C4B63_85g83 Eukaryotic initiation factor 4A-1, Trypanosoma cruzi

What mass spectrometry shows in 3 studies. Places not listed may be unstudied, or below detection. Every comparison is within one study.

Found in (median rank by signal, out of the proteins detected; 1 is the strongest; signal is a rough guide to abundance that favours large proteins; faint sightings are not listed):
trypomastigotes: no. 90 of 2300 (1 study)

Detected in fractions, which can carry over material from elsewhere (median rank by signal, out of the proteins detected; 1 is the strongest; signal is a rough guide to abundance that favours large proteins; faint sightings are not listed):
cultured cells, soluble fraction: no. 57 of 2000 (1 study)

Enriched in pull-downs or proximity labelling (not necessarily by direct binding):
anti-eIF4E4 IP vs control IgG IP, nutritional stress [immunoprecipitates from Trypanosoma cruzi Dm28c epimastigote lysates]: 12x (n=2)